== PC 20:5_18:0 ==

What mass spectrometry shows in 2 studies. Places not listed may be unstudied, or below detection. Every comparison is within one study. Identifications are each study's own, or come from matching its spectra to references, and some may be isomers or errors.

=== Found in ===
* U2OS cells (Homo sapiens)  1 study
* liver (Macaca fascicularis)  1 study
* blood serum (Macaca fascicularis)  1 study
* hepatic portal vein serum (Macaca fascicularis)  1 study